== NP_001240850.1 mannose-6-phosphate isomerase, Sus scrofa ==

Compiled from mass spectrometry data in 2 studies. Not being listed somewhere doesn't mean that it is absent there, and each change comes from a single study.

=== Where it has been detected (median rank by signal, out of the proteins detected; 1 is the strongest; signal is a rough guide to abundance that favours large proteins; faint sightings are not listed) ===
- triceps brachii muscle	rank 490 of 950 (1 study)
- biceps femoris muscle	rank 580 of 910 (1 study)
- skeletal muscle	rank 860 of 1800 (2 studies, 760 to 950)
- skeletal muscle (thigh)	rank 900 of 1700 (1 study)
- skeletal muscle (upper arm)	rank 970 of 1600 (1 study)

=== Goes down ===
- DMD exon 52 deletion vs wild type, younger than 1 week [skeletal muscle of domestic pigs]: 1.6-fold (n=4)